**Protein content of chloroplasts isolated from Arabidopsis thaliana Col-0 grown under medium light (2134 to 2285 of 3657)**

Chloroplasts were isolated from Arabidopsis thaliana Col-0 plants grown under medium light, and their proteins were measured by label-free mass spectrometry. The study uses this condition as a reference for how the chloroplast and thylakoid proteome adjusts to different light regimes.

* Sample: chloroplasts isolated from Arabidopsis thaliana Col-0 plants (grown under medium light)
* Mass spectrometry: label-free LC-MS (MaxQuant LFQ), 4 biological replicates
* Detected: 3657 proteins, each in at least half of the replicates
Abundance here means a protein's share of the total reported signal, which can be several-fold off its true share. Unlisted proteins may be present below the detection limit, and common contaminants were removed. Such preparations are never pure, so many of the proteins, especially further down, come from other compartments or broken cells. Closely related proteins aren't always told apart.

| Id | Accession | Description | Share (ppm) | Detected in | Known location |
| --- | --- | --- | --- | --- | --- |
| CYS1 | Q945Q1 | Cysteine proteinase inhibitor 1 | 37 | 4/4 |  |
| nad2arabC | nad2arabC |  | 37 | 4/4 |  |
| SRP19 | Q943Z6 | Signal recognition particle 19 kDa protein | 37 | 4/4 | cytoplasm and nucleus |
| CLPD | P42762 | Chaperone protein ClpD, chloroplastic | 37 | 4/4 | plastid and chloroplast |
| AT1G13730 | AT1G13730 | Nuclear transport factor 2 (NTF2) family protein with RNA binding (RRM-RBD-RNP motifs) domain-containing protein | 37 | 4/4 |  |
| AT2G47960.1 | AT2G47960.1 | trafficking protein particle complex subunit-like protein | 37 | 4/4 |  |
| AT1G70570 | AT1G70570 | anthranilate phosphoribosyltransferase | 37 | 4/4 |  |
| RPP8L4 | Q9FJK8 | Probable disease resistance RPP8-like protein 4 | 37 | 4/4 |  |
| MOS2 | Q9C801 | Protein MOS2 | 37 | 4/4 | nucleus |
| UCH3 | Q8GWE1 | Ubiquitin carboxyl-terminal hydrolase 3 | 37 | 4/4 |  |
| GPAT4 | Q9LMM0 | Glycerol-3-phosphate 2-O-acyltransferase 4 | 37 | 4/4 | membrane |
| At3g21400 | AT3G21400 | dynein beta chain%2C ciliary protein | 37 | 4/4 |  |
| AT1G02890 | AT1G02890 | AAA-type ATPase family protein | 37 | 4/4 |  |
| neoAT5G66860.11 | neoAT5G66860.11 | Ribosomal protein L25/Gln-tRNA synthetase%2C anti-codon-binding domain-containing protein | 37 | 4/4 |  |
| SPT6 | A8MS85 | Transcription elongation factor SPT6 homolog | 37 | 4/4 | nucleus |
| SEC5A | Q8S3U9 | Exocyst complex component SEC5A | 37 | 4/4 | cytoplasm and cytosol |
| RH20 | Q9C718 | DEAD-box ATP-dependent RNA helicase 20 | 37 | 4/4 | nucleus |
| APG3 | Q8RX79 | Peptide chain release factor APG3, chloroplastic | 37 | 4/4 | plastid and chloroplast |
| neoAT1G28530.21 | neoAT1G28530.21 | ANGULATA 10 | 37 | 3/4 |  |
| AT1G08530 | AT1G08530 | chitinase-like protein | 37 | 4/4 |  |
| PGM48 | Q9LSC4 | Plastoglobule-localized metallopeptidase 48, chloroplastic | 37 | 4/4 | plastid and chloroplast |
| PDR2 | Q9LT02 | Probable manganese-transporting ATPase PDR2 | 37 | 4/4 | endoplasmic reticulum |
| AT3G55220.1 | AT3G55220.1 | spliceosome-associated protein 130 b,Arabidopsis thaliana spliceosome-associated protein 130 b | 37 | 4/4 |  |
| QCR9 | Q9LXJ2 | Cytochrome b-c1 complex subunit 9, mitochondrial | 37 | 4/4 | mitochondrion |
| LA1 | Q93ZV7 | La protein 1 | 36 | 4/4 | nucleus and nucleoplasm |
| SOBIR1 | Q9SKB2 | Leucine-rich repeat receptor-like serine/threonine/tyrosine-protein kinase SOBIR1 | 36 | 4/4 | cell membrane |
| CESA1 | O48946 | Cellulose synthase A catalytic subunit 1 [UDP-forming] | 36 | 4/4 | cell membrane |
| DLO1 | Q9ZSA8 | Protein DMR6-LIKE OXYGENASE 1 | 36 | 4/4 |  |
| RABA5C | P28187 | Ras-related protein RABA5c | 36 | 4/4 | Golgi and cell membrane |
| At1g03400 | Q94A78 | 1-aminocyclopropane-1-carboxylate oxidase homolog 4 | 36 | 4/4 |  |
| RPS10B | Q9FFS8 | Small ribosomal subunit protein eS10y | 36 | 4/4 | cytoplasm |
| AT3G18035.1 | AT3G18035.1 |  | 36 | 4/4 |  |
| AT2G41950 | AT2G41950 | DNA-directed RNA polymerase subunit beta | 36 | 3/4 |  |
| CDKC-1/CDKC-2 | Q9LFT8 | Cyclin-dependent kinase C-1 | 36 | 3/4 |  |
| PKP3 | Q93Z53 | Plastidial pyruvate kinase 3, chloroplastic | 36 | 4/4 | plastid and chloroplast |
| IMDH1 | Q9FMT1 | 3-isopropylmalate dehydrogenase 1, chloroplastic | 36 | 4/4 | plastid and chloroplast |
| At1g79990 | Q9CAA0 | Coatomer subunit beta'-1 | 36 | 4/4 | cytoplasm and Golgi |
| AT1G18700 | AT1G18700 | DNAJ heat shock N-terminal domain-containing protein | 36 | 4/4 |  |
| neoAT4G36420.11 | neoAT4G36420.11 | Ribosomal protein L12 family protein | 36 | 4/4 |  |
| PGDH3 | Q9LT69 | D-3-phosphoglycerate dehydrogenase 3, chloroplastic | 36 | 4/4 | plastid and chloroplast |
| GEM | Q8S8F8 | GLABRA2 expression modulator | 36 | 4/4 |  |
| At1g56190 | P50318 | Phosphoglycerate kinase 2, chloroplastic | 36 | 4/4 | plastid and chloroplast |
| AT2G21270 | AT2G21270 | ubiquitin fusion degradation 1 | 36 | 4/4 |  |
| AT1G67950 | AT1G67950 | RNA-binding (RRM/RBD/RNP motifs) family protein | 36 | 4/4 |  |
| FTSHI2 | A8MPR5 | Probable inactive ATP-dependent zinc metalloprotease FTSHI 2, chloroplastic | 36 | 4/4 | plastid and chloroplast |
| AT5G65685 | AT5G65685 | UDP-Glycosyltransferase superfamily protein | 36 | 4/4 |  |
| AT5G13030 | AT5G13030 | selenoprotein O | 36 | 4/4 |  |
| GRXC1 | Q8L8T2 | Glutaredoxin-C1 | 36 | 2/4 | cytoplasm |
| P4H5 | Q24JN5 | Prolyl 4-hydroxylase 5 | 36 | 3/4 | endoplasmic reticulum and Golgi |
| At1g58270 | AT1G58270 | Expressed protein | 36 | 4/4 |  |
| AT5G19850 | AT5G19850 | alpha/beta-Hydrolases superfamily protein | 36 | 4/4 |  |
| AGD8 | Q8H100 | Probable ADP-ribosylation factor GTPase-activating protein AGD8 | 36 | 4/4 |  |
| RPL26B | Q9FJX2 | Large ribosomal subunit protein uL24y | 36 | 4/4 |  |
| AT1G04290 | AT1G04290 | Thioesterase superfamily protein | 36 | 4/4 |  |
| GYRBM | Q94BZ7 | DNA gyrase subunit B, mitochondrial | 36 | 4/4 | mitochondrion |
| SQD2 | Q8S4F6 | Sulfoquinovosyl transferase SQD2 | 36 | 3/4 | plastid and chloroplast |
| AT3G60340 | AT3G60340 | alpha/beta-Hydrolases superfamily protein | 36 | 4/4 |  |
| SBT1.8 | Q9ZUF6 | Subtilisin-like protease SBT1.8 | 36 | 4/4 | secreted |
| AT5G13720 | AT5G13720 | Uncharacterized protein At5g13720 | 36 | 3/4 |  |
| HPCA1 | Q8GZ99 | Leucine-rich repeat receptor protein kinase HPCA1 | 36 | 4/4 | cell membrane |
| AXR4 | Q9FZ33 | Protein AUXIN RESPONSE 4 | 36 | 4/4 | endoplasmic reticulum |
| AT4G38550 | AT4G38550 | phospholipase-like protein (PEARLI 4) family protein | 35 | 4/4 |  |
| At1g21900 | Q8RWM6 | Transmembrane emp24 domain-containing protein p24delta5 | 35 | 3/4 | endoplasmic reticulum |
| At5g26710 | O82462 | Glutamate--tRNA ligase, cytoplasmic | 35 | 4/4 | cytoplasm and cytosol |
| ACLB-1/ACLB-2 | Q9C522 | ATP-citrate synthase beta chain protein 1 | 35 | 4/4 | cytoplasm and cytosol |
| PCO3 | Q1G3U6 | Plant cysteine oxidase 3 | 35 | 4/4 | nucleus and cytoplasm |
| ABCC1 | Q9C8G9 | ABC transporter C family member 1 | 35 | 4/4 | vacuole |
| NAP1;1 | Q9SZI2 | Nucleosome assembly protein 1;1 | 35 | 4/4 | nucleus and cytoplasm |
| ABCB27 | Q0WML0 | ABC transporter B family member 27 | 35 | 4/4 | vacuole |
| PFP-ALPHA1 | Q9SYP2 | Pyrophosphate--fructose 6-phosphate 1-phosphotransferase subunit alpha 1 | 35 | 4/4 | cytoplasm |
| At3g11710 | Q9ZPI1 | Lysine--tRNA ligase, cytoplasmic | 35 | 4/4 | cytoplasm and cytosol |
| BGAL1 | Q9SCW1 | Beta-galactosidase 1 | 35 | 4/4 | secreted and extracellular space |
| RPS16A | Q9SK22 | Small ribosomal subunit protein uS9z | 35 | 4/4 |  |
| HMGB1 | O49595 | High mobility group B protein 1 | 35 | 4/4 | nucleus |
| At2g17340 | Q949P3 | Damage-control phosphatase At2g17340 | 35 | 4/4 |  |
| STR2 | Q24JL3 | Thiosulfate/3-mercaptopyruvate sulfurtransferase 2 | 35 | 4/4 | cytoplasm |
| At3g62120 | Q9M1R2 | Proline--tRNA ligase, cytoplasmic | 35 | 4/4 | cytoplasm and cytosol |
| CLASP | Q8RWY6 | CLIP-associated protein | 35 | 4/4 | cytoplasm and cytoskeleton |
| RH50 | Q8GUG7 | DEAD-box ATP-dependent RNA helicase 50 | 35 | 4/4 |  |
| UGT79B2/UGT79B3 | Q9T080 | UDP-glycosyltransferase 79B2 | 35 | 4/4 |  |
| AT2G46560 | AT2G46560 | transducin family protein / WD-40 repeat family protein | 35 | 4/4 |  |
| AT4G37820 | AT4G37820 | transmembrane protein | 35 | 4/4 |  |
| CLPP5 | Q9S834 | ATP-dependent Clp protease proteolytic subunit 5, chloroplastic | 35 | 4/4 | plastid and chloroplast |
| AT1G49670.1 | AT1G49670.1 |  | 35 | 3/4 |  |
| AT1G53165.1 | AT1G53165.1 |  | 35 | 4/4 |  |
| AT2G32580 | AT2G32580 | transmembrane protein%2C putative (DUF1068) | 35 | 4/4 |  |
| At1g60070 | Q9ZUI6 | AP-1 complex subunit gamma-2 | 35 | 4/4 | Golgi and cytoplasmic vesicle |
| NUP155 | F4HXV6 | Nuclear pore complex protein NUP155 | 35 | 4/4 | nucleus and nuclear pore complex |
| At2g46900 | AT2G46900 | transcription factor-like protein | 35 | 4/4 |  |
| At1g29530 | AT1G29530 | At1g29530 | 35 | 4/4 |  |
| At4g01897 | AT4G01897 | dihydroorotate dehydrogenase | 35 | 4/4 |  |
| RER1B | O48671 | Protein RER1B | 34 | 4/4 | membrane |
| At2g30880 | AT2G30880 | Uncharacterized protein At2g30880 | 34 | 4/4 |  |
| AT1G06460.1 | AT1G06460.1 | ALPHA-CRYSTALLIN DOMAIN 31.2,alpha-crystallin domain 32.1 | 34 | 4/4 |  |
| At1g66080 | AT1G66080 | hikeshi-like protein | 34 | 4/4 |  |
| AT2G01410 | AT2G01410 | NHL domain-containing protein | 34 | 4/4 |  |
| DCAF1 | Q9M086 | DDB1- and CUL4-associated factor homolog 1 | 34 | 4/4 | nucleus |
| neoAT1G17100.11 | neoAT1G17100.11 | haem-binding protein 1 | 34 | 4/4 |  |
| PLDDELTA | Q9C5Y0 | Phospholipase D delta | 34 | 4/4 | cell membrane |
| TH2 | F4KFT7 | Bifunctional TH2 protein, mitochondrial | 34 | 4/4 | mitochondrion and cytoplasm |
| RAD52-2 | Q9FIJ4 | DNA repair RAD52-like protein 2, chloroplastic | 34 | 4/4 | plastid and chloroplast |
| PDIL5-1 | Q8GYD1 | Protein disulfide-isomerase 5-1 | 34 | 4/4 |  |
| JAL34 | O04310 | Jacalin-related lectin 34 | 34 | 4/4 |  |
| SYCO | F4IPY2 | Cysteine--tRNA ligase, chloroplastic/mitochondrial | 34 | 4/4 | plastid and chloroplast |
| GPX5 | Q9LYB4 | Probable glutathione peroxidase 5 | 34 | 4/4 | cell membrane |
| At4g10480 | Q9SZY1 | Nascent polypeptide-associated complex subunit alpha-like protein 4 | 34 | 4/4 |  |
| MSI4 | O22607 | WD-40 repeat-containing protein MSI4 | 34 | 4/4 | nucleus |
| LPAT1 | Q8GXU8 | 1-acyl-sn-glycerol-3-phosphate acyltransferase LPAT1, chloroplastic | 34 | 4/4 | plastid and chloroplast |
| At5g64030 | Q8L7V3 | Probable methyltransferase PMT26 | 34 | 4/4 | Golgi |
| QS | Q9FGS4 | Quinolinate synthase, chloroplastic | 34 | 3/4 | plastid and chloroplast |
| APP2 | Q8RY11 | Aminopeptidase P2 | 34 | 4/4 | plastid and chloroplast |
| UBA2C | Q9LKA4 | UBP1-associated protein 2C | 34 | 3/4 | nucleus |
| WHY1 | Q9M9S3 | Single-stranded DNA-binding protein WHY1, chloroplastic | 34 | 3/4 | plastid and chloroplast |
| PHT2-1 | Q38954 | Inorganic phosphate transporter 2-1, chloroplastic | 34 | 4/4 | plastid and chloroplast |
| PBG1 | Q7DLR9 | Proteasome subunit beta type-4 | 34 | 4/4 | cytoplasm and nucleus |
| GNL1 | Q9FLY5 | ARF guanine-nucleotide exchange factor GNL1 | 34 | 4/4 | cytoplasm and cytosol |
| AT3G07568 | AT3G07568 | fanconi anemia group D2 protein | 34 | 4/4 |  |
| At4g27640 | AT4G27640 | ARM repeat superfamily protein | 34 | 4/4 |  |
| AT5G06220 | AT5G06220 | LETM1-like protein | 34 | 4/4 |  |
| ATJ13 | Q39079 | Chaperone protein dnaJ 13 | 34 | 4/4 | membrane |
| UGD2 | Q9LIA8 | UDP-glucose 6-dehydrogenase 2 | 33 | 4/4 |  |
| NUP93A | O22224 | Nuclear pore complex protein NUP93A | 33 | 3/4 | nucleus and nuclear pore complex |
| TTL | Q9LVM5 | Uric acid degradation bifunctional protein TTL | 33 | 4/4 | cell membrane and peroxisome |
| MOR1 | Q94FN2 | Protein MOR1 | 33 | 4/4 | cytoplasm and cytoskeleton |
| P67 | Q8GWE0 | Pentatricopeptide repeat-containing protein At4g16390, chloroplastic | 33 | 4/4 | plastid and chloroplast |
| AGO1 | O04379 | Protein argonaute 1 | 33 | 4/4 | cytoplasm |
| COX5B-2 | Q9SSB8 | Cytochrome c oxidase subunit 5b-2, mitochondrial | 33 | 4/4 | mitochondrion |
| RANGAP1 | Q9LE82 | RAN GTPase-activating protein 1 | 33 | 4/4 | cytoplasm and nucleus |
| At4g11060 | Q84J78 | Single-stranded DNA-binding protein, mitochondrial | 33 | 4/4 | mitochondrion |
| At1g14650 | Q8RXF1 | Probable splicing factor 3A subunit 1 | 33 | 4/4 | nucleus |
| VPS26A | Q9FJD0 | Vacuolar protein sorting-associated protein 26A | 33 | 3/4 | cytoplasm and endosome membrane |
| PUX7 | Q94JZ8 | Plant UBX domain-containing protein 7 | 33 | 4/4 | nucleus |
| RZ1A | Q9LIN3 | Glycine-rich RNA-binding protein RZ1A | 33 | 4/4 | nucleus and cytoplasm |
| AT1G73180 | AT1G73180 | Eukaryotic translation initiation factor eIF2A family protein | 33 | 4/4 |  |
| AT1G02080 | AT1G02080 | transcription regulator | 33 | 4/4 |  |
| COG4 | Q8L838 | Conserved oligomeric Golgi complex subunit 4 | 33 | 4/4 | Golgi |
| KNAT4/KNAT3 | P48001 | Homeobox protein knotted-1-like 4 | 33 | 4/4 | nucleus |
| At4g00090 | AT4G00090 | Transducin/WD40 repeat-like superfamily protein | 33 | 3/4 |  |
| MCCA | Q42523 | Methylcrotonoyl-CoA carboxylase subunit alpha, mitochondrial | 33 | 3/4 | mitochondrion |
| LTP2 | Q9S7I3 | Non-specific lipid-transfer protein 2 | 33 | 2/4 |  |
| RER3 | Q9C9Z2 | Protein RETICULATA-RELATED 3, chloroplastic | 33 | 3/4 | plastid and chloroplast |
| ASP5 | P46248 | Aspartate aminotransferase, chloroplastic | 33 | 4/4 | plastid and chloroplast |
| AT2G32850 | AT2G32850 | Protein kinase superfamily protein | 33 | 4/4 |  |
| FAHD1/FAHD2 | Q93ZE5 | Oxaloacetate tautomerase FAHD1, mitochondrial | 33 | 3/4 | mitochondrion |
| NRS/ER | Q9LQ04 | Bifunctional dTDP-4-dehydrorhamnose 3,5-epimerase/dTDP-4-dehydrorhamnose reductase | 33 | 3/4 |  |
| At3g26560 | Q38953 | Probable pre-mRNA-splicing factor ATP-dependent RNA helicase DEAH5 | 33 | 4/4 | nucleus |
| COR47 | P31168 | Dehydrin COR47 | 33 | 4/4 |  |
| AT2G07360 | AT2G07360 | SH3 domain-containing protein | 33 | 4/4 |  |
| TIM8 | Q9XGY4 | Mitochondrial import inner membrane translocase subunit TIM8 | 33 | 4/4 | mitochondrion |
| At3g02730 | Q9XFH8 | Thioredoxin F1, chloroplastic | 33 | 4/4 | plastid and chloroplast |
| At4g14360 | Q93YV7 | Probable methyltransferase PMT3 | 33 | 4/4 | Golgi |
| FIM5 | Q9FKI0 | Fimbrin-5 | 33 | 4/4 | cytoplasm and cytoskeleton |